Title: Cytochrome P450 71A12 (CYP71A12) in Arabidopsis thaliana

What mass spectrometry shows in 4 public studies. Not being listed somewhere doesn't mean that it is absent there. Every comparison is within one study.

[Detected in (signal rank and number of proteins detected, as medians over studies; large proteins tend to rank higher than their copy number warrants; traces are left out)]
root | rank 2800 of 7800 (2 studies, 1700 to 3900)

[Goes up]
ciaf1-1 mutant vs wild type Col-0 — leaves of mature rosette of Arabidopsis thaliana — 1.9-fold (n=2)
lon1-1 mutant vs wild type Col-0 — 8-day-old dark-grown seedlings of Arabidopsis thaliana — quantified only in lon1-1 mutant (n=3)

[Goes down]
10 mM KNO3 vs 1 mM KNO3, in nlp7 mutant — roots of 11-day-old Arabidopsis thaliana seedlings — 6.3-fold (n=4)
10 mM KNO3 vs 1 mM KNO3, in anac mutant — roots of 11-day-old Arabidopsis thaliana seedlings — 6.3-fold (n=3)